PCNA-interacting partner (Parpbp) in Mus musculus

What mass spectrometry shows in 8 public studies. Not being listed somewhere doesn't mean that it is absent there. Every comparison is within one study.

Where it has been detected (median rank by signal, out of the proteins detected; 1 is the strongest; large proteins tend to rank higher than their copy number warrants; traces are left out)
* stomach; rank 2500 of 8000 (2 studies, 1900 to 3200)
* heart; rank 2800 of 6300 (2 studies, 2000 to 3700)
* ovary; rank 4000 of 5900 (1 study)
* gonadal white adipocytes; rank 4900 of 7600 (1 study)

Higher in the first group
* 30% caloric restriction vs ad libitum feeding, both with vehicle [kidney of adult male C57Bl6 mice]: quantified only in restriction + vehicle (n=5)
* 4 weeks vs 1 week of age [kidney of C57BL/6J mice]: 2.9-fold (n=10)
* 4 weeks vs 1 week of age [liver of C57BL/6J mice]: 3.9-fold (n=10)
* postnatal day 5 vs day 2 [oocytes isolated from mouse ovaries]: 7.6-fold (n=6)
* postnatal day 15 vs day 10 [oocytes isolated from mouse ovaries]: 2-fold (n=6)

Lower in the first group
* LPS and IL-4 (24 h) vs naive [CD19+ B cells sorted from lymph nodes of adult C57BL/6 mice]: 3.7-fold (n=3)
* Compound 27 Elovl1 inhibitor (7 days) vs vehicle [membrane fraction of bone marrow cells from INR leukemic mice co-cultured with bone marrow endothelial cells]: 2.4-fold (n=3)